== Idi (Isopentenyl-diphosphate Delta-isomerase), Drosophila melanogaster ==

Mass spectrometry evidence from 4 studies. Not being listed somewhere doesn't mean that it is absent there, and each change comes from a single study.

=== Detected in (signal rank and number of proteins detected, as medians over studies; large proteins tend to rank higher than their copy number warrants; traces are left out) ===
- testis  #2500 of 5700 (1 study)
- flight muscle  #1600 of 2200 (1 study)
- larva  #3000 of 5100 (2 studies, 2800 to 3200)
- prepupa  #4100 of 6900 (1 study)

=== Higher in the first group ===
- whole third instar Drosophila melanogaster larvae; heterozygous atg2 mutation vs mtDNA mutator alone: 1.5-fold (n=4)